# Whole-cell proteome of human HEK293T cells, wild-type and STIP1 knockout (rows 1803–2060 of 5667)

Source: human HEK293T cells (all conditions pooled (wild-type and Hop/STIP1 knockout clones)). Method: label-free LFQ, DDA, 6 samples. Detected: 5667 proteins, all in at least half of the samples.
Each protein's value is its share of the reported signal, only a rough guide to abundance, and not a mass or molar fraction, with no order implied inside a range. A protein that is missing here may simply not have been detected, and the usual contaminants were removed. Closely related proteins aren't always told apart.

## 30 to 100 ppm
Gene,Name
ADD3,Gamma-adducin
AFG2A,ATPase family gene 2 protein homolog A
AHCYL1,S-adenosylhomocysteine hydrolase-like protein 1
AK3,"GTP:AMP phosphotransferase AK3, mitochondrial"
AKAP8L,A-kinase anchor protein 8-like
ALKBH5,RNA demethylase ALKBH5
ANAPC7,Anaphase-promoting complex subunit 7
ANK3,Ankyrin-3
ANKFY1,Rabankyrin-5
ANXA7,Annexin A7
AP1M1,AP-1 complex subunit mu-1
AP2M1,AP-2 complex subunit mu
APEH,Acylamino-acid-releasing enzyme
APPL1,DCC-interacting protein 13-alpha
ARHGAP17,Rho GTPase-activating protein 17
ARMT1,Damage-control phosphatase ARMT1
ATAD2,ATPase family AAA domain-containing protein 2
ATP2B1,Plasma membrane calcium-transporting ATPase 1
ATP5MK,"ATP synthase F(0) complex subunit k, mitochondrial"
BAX,Apoptosis regulator BAX
BCKDHA,"2-oxoisovalerate dehydrogenase subunit alpha, mitochondrial"
BIRC6,Dual E2 ubiquitin-conjugating enzyme/E3 ubiquitin-protein ligase BIRC6
BLVRB,Flavin reductase (NADPH)
CAPN2,Calpain-2 catalytic subunit
CAPNS1,Calpain small subunit 1
CARM1,Histone-arginine methyltransferase CARM1
CCDC51,Mitochondrial potassium channel
CD276,CD276 antigen
CD2AP,CD2-associated protein
CDK12,Cyclin-dependent kinase 12
CDK2,Cyclin-dependent kinase 2
CENPF,Centromere protein F
CERS2,Ceramide synthase 2
CFL2,Cofilin-2
CHAMP1,Chromosome alignment-maintaining phosphoprotein 1
CIAO2B,Cytosolic iron-sulfur assembly component 2B
CMPK1,UMP-CMP kinase
COA4,"Cytochrome c oxidase assembly factor 4 homolog, mitochondrial"
CPVL,Probable serine carboxypeptidase CPVL
CRK,Adapter molecule crk
CRTAP,Cartilage-associated protein
CTNNBL1,Beta-catenin-like protein 1
CTR9,RNA polymerase-associated protein CTR9 homolog
CTSB,Cathepsin B
CTSC,Dipeptidyl peptidase 1
CUX1,Homeobox protein cut-like 1
CWC15,Spliceosome-associated protein CWC15 homolog
CYB5R1,NADH-cytochrome b5 reductase 1
CYFIP1,Cytoplasmic FMR1-interacting protein 1
DDAH1,"N(G),N(G)-dimethylarginine dimethylaminohydrolase 1"
DDRGK1,DDRGK domain-containing protein 1
DDX41,Probable ATP-dependent RNA helicase DDX41
DDX51,ATP-dependent RNA helicase DDX51
DHX29,ATP-dependent RNA helicase DHX29
DNAJC9,DnaJ homolog subfamily C member 9
DPYSL5,Dihydropyrimidinase-related protein 5
DSTN,Destrin
DUSP9,Dual specificity protein phosphatase 9
ECSIT,"Evolutionarily conserved signaling intermediate in Toll pathway, mitochondrial"
EFHD2,EF-hand domain-containing protein D2
EHD4,EH domain-containing protein 4
EIF2B3,Translation initiation factor eIF2B subunit gamma
ENY2,Transcription and mRNA export factor ENY2
EP300,Histone acetyltransferase p300
ERAL1,"GTPase Era, mitochondrial"
ESF1,ESF1 homolog
EXOSC8,Exosome complex component RRP43
EZH2,Histone-lysine N-methyltransferase EZH2
FAM98A,Protein FAM98A
FDXR,"NADPH:adrenodoxin oxidoreductase, mitochondrial"
FLOT1,Flotillin-1
FTO,Alpha-ketoglutarate-dependent dioxygenase FTO
FXN,"Frataxin, mitochondrial"
FXR2,RNA-binding protein FXR2
GALNT2,Polypeptide N-acetylgalactosaminyltransferase 2
GBF1,Golgi-specific brefeldin A-resistance guanine nucleotide exchange factor 1
GGCT,Gamma-glutamylcyclotransferase
GINS4,DNA replication complex GINS protein SLD5
GIPC1,PDZ domain-containing protein GIPC1
GNG12,Guanine nucleotide-binding protein G(I)/G(S)/G(O) subunit gamma-12
GNG5,Guanine nucleotide-binding protein G(I)/G(S)/G(O) subunit gamma-5
GNL1,Guanine nucleotide-binding protein-like 1
GNPNAT1,Glucosamine 6-phosphate N-acetyltransferase
GPD2,"Glycerol-3-phosphate dehydrogenase, mitochondrial"
GPHN,Gephyrin
GPS1,COP9 signalosome complex subunit 1
GSK3B,Glycogen synthase kinase-3 beta
GTF2F1,General transcription factor IIF subunit 1
HACD3,Very-long-chain (3R)-3-hydroxyacyl-CoA dehydratase 3
HAGH,"Hydroxyacylglutathione hydrolase, mitochondrial"
HAX1,HCLS1-associated protein X-1
HEATR3,HEAT repeat-containing protein 3
HGS,Hepatocyte growth factor-regulated tyrosine kinase substrate
HYPK,Huntingtin-interacting protein K
IDH3G,"Isocitrate dehydrogenase [NAD] subunit gamma, mitochondrial"
IPO8,Importin-8
IPO9,Importin-9
IQGAP2,Ras GTPase-activating-like protein IQGAP2
ISOC1,Isochorismatase domain-containing protein 1
ISOC2,Isochorismatase domain-containing protein 2
IWS1,Protein IWS1 homolog
KGD4,Alpha-ketoglutarate dehydrogenase component 4
KIF22,Kinesin-like protein KIF22
KIF23,Kinesin-like protein KIF23
KMT2A,Histone-lysine N-methyltransferase 2A
LAMC1,Laminin subunit gamma-1
LRBA,Lipopolysaccharide-responsive and beige-like anchor protein
LSM3,U6 snRNA-associated Sm-like protein LSm3
LSM6,U6 snRNA-associated Sm-like protein LSm6
MACROD1,ADP-ribose glycohydrolase MACROD1
MAD1L1,Mitotic spindle assembly checkpoint protein MAD1
MAGED2,Melanoma-associated antigen D2
MAVS,Mitochondrial antiviral-signaling protein
MBNL1,Muscleblind-like protein 1
MCAT,"Malonyl-CoA-acyl carrier protein transacylase, mitochondrial"
MECP2,Methyl-CpG-binding protein 2
MFAP1,Microfibrillar-associated protein 1
MID1,E3 ubiquitin-protein ligase Midline-1
MMS19,MMS19 nucleotide excision repair protein homolog
MRPL17,Large ribosomal subunit protein bL17m
MRPL19,Large ribosomal subunit protein bL19m
MRPL39,Large ribosomal subunit protein mL39
MRPL4,Large ribosomal subunit protein uL4m
MRPL43,Large ribosomal subunit protein mL43
MRPS17,Small ribosomal subunit protein uS17m
MRPS18B,Small ribosomal subunit protein mS40
MRPS2,Small ribosomal subunit protein uS2m
MRPS26,Small ribosomal subunit protein mS26
MRPS5,Small ribosomal subunit protein uS5m
MRPS9,Small ribosomal subunit protein uS9m
MTX1,Metaxin-1
MYCBP,c-Myc-binding protein
MYCBP2,E3 ubiquitin-protein ligase MYCBP2
MYDGF,Myeloid-derived growth factor
NAA25,"N-alpha-acetyltransferase 25, NatB auxiliary subunit"
NAE1,NEDD8-activating enzyme E1 regulatory subunit
NCAPD3,Condensin-2 complex subunit D3
NCSTN,Nicastrin
NDUFB4,NADH dehydrogenase [ubiquinone] 1 beta subcomplex subunit 4
NDUFS5,NADH dehydrogenase [ubiquinone] iron-sulfur protein 5
NECTIN3,Nectin-3
NEDD8,NEDD8 ubiquitin like modifier
NENF,Neudesin
NFS1,Cysteine desulfurase
NHERF2,Na(+)/H(+) exchange regulatory cofactor NHE-RF2
NHLRC2,NHL repeat-containing protein 2
NIBAN2,Protein Niban 2
NIF3L1,NIF3-like protein 1
NIPBL,Nipped-B-like protein
NIT2,Omega-amidase NIT2
NSA2,Ribosome biogenesis protein NSA2 homolog
NUBP2,Cytosolic Fe-S cluster assembly factor NUBP2
OSBPL8,Oxysterol-binding protein-related protein 8
PAFAH1B1,Platelet-activating factor acetylhydrolase IB subunit beta
PARN,Poly(A)-specific ribonuclease PARN
PDCD2L,Programmed cell death protein 2-like
PDHX,"Pyruvate dehydrogenase protein X component, mitochondrial"
PHPT1,14 kDa phosphohistidine phosphatase
PIGS,GPI-anchor transamidase component PIGS
PLOD3,Multifunctional procollagen lysine hydroxylase and glycosyltransferase LH3
PLS1,Plastin-1
POFUT1,GDP-fucose protein O-fucosyltransferase 1
POLR1B,DNA-directed RNA polymerase I subunit RPA2
POLR2E,"DNA-directed RNA polymerases I, II, and III subunit RPABC1"
POLR2H,"DNA-directed RNA polymerases I, II, and III subunit RPABC3"
POLR2I,DNA-directed RNA polymerase II subunit RPB9
PPIE,Peptidyl-prolyl cis-trans isomerase E
PPIG,Peptidyl-prolyl cis-trans isomerase G
PPIL4,Peptidyl-prolyl cis-trans isomerase-like 4
PPME1,Protein phosphatase methylesterase 1
PPP2R1B,Serine/threonine-protein phosphatase 2A 65 kDa regulatory subunit A beta isoform
PPP2R5D,Serine/threonine-protein phosphatase 2A 56 kDa regulatory subunit delta isoform
PPP6R3,Serine/threonine-protein phosphatase 6 regulatory subunit 3
PREB,Guanine nucleotide-exchange factor SEC12
PRPS2,Ribose-phosphate pyrophosphokinase 2
PSMB3,Proteasome subunit beta type-3
PSMD9,26S proteasome non-ATPase regulatory subunit 9
PSME2,Proteasome activator complex subunit 2
PTPN11,Tyrosine-protein phosphatase non-receptor type 11
PYGB,"Glycogen phosphorylase, brain form"
QDPR,Dihydropteridine reductase
QRICH1,Transcriptional regulator QRICH1
RAB3GAP1,Rab3 GTPase-activating protein catalytic subunit
RAB8A,Ras-related protein Rab-8A
RALA,Ras-related protein Ral-A
RBM22,Pre-mRNA-splicing factor RBM22
RBM27,RNA-binding protein 27
REEP5,Receptor expression-enhancing protein 5
REXO4,RNA exonuclease 4
RHOG,Rho-related GTP-binding protein RhoG
RHOT2,Mitochondrial Rho GTPase 2
ROCK1,Rho-associated protein kinase 1
ROCK2,Rho-associated protein kinase 2
RPAP3,RNA polymerase II-associated protein 3
RSU1,Ras suppressor protein 1
SAMHD1,Deoxynucleoside triphosphate triphosphohydrolase SAMHD1
SARS2,"Serine--tRNA ligase, mitochondrial"
SCAMP1,Secretory carrier-associated membrane protein 1
SCCPDH,Saccharopine dehydrogenase-like oxidoreductase
SDF4,45 kDa calcium-binding protein
SEC61A1,Protein transport protein Sec61 subunit alpha isoform 1
SF3B6,Splicing factor 3B subunit 6
SLC12A2,Solute carrier family 12 member 2
SLC25A1,"Tricarboxylate transport protein, mitochondrial"
SLC4A1AP,Kanadaptin
SMARCB1,SWI/SNF-related matrix-associated actin-dependent regulator of chromatin subfamily B member 1
SMS,Spermine synthase
SNAP23,Synaptosomal-associated protein 23
SNRPE,Small nuclear ribonucleoprotein E
SNX1,Sorting nexin-1
SNX12,Sorting nexin-12
SPART,Spartin
SPCS1,Signal peptidase complex subunit 1
SPR,Sepiapterin reductase
SPTLC1,Serine palmitoyltransferase 1
SREK1,Splicing regulatory glutamine/lysine-rich protein 1
STRN,Striatin
STRN4,Striatin-4
STT3A,Dolichyl-diphosphooligosaccharide--protein glycosyltransferase subunit STT3A
SUN2,SUN domain-containing protein 2
SUPV3L1,"ATP-dependent RNA helicase SUPV3L1, mitochondrial"
TCF20,Transcription factor 20
TFCP2,Alpha-globin transcription factor CP2
THOC6,THO complex subunit 6
THOC7,THO complex subunit 7
THUMPD1,THUMP domain-containing protein 1
TIGAR,"Fructose-2,6-bisphosphatase TIGAR"
TIMM8B,Mitochondrial import inner membrane translocase subunit Tim8 B
TLE3,Transducin-like enhancer protein 3
TMA16,Translation machinery-associated protein 16
TMA7/TMA7B,Translation machinery-associated protein 7
TMED2,Transmembrane emp24 domain-containing protein 2
TMEM214,Transmembrane protein 214
TMSB4X,Thymosin beta-4
TPP1,Tripeptidyl-peptidase 1
TRA2A,Transformer-2 protein homolog alpha
TRIM24,Transcription intermediary factor 1-alpha
TRIM33,E3 ubiquitin-protein ligase TRIM33
TRMT112,Multifunctional methyltransferase subunit TRM112-like protein
TSNAX,Translin-associated protein X
TST,Thiosulfate sulfurtransferase
TTC4,Tetratricopeptide repeat protein 4
UBA5,Ubiquitin-like modifier-activating enzyme 5
UBXN1,UBX domain-containing protein 1
UFL1,E3 UFM1-protein ligase 1
UPF3B,Regulator of nonsense transcripts 3B
URB1,Nucleolar pre-ribosomal-associated protein 1
VPS26A,Vacuolar protein sorting-associated protein 26A
VPS29,Vacuolar protein sorting-associated protein 29
WDR44,WD repeat-containing protein 44
WDR74,WD repeat-containing protein 74
XAB2,Pre-mRNA-splicing factor SYF1
XPO7,Exportin-7
YY1,Transcriptional repressor protein YY1
ZCCHC8,Zinc finger CCHC domain-containing protein 8
ZMYM4,Zinc finger MYM-type protein 4
ZNF598,E3 ubiquitin-protein ligase ZNF598
ZPR1,Zinc finger protein ZPR1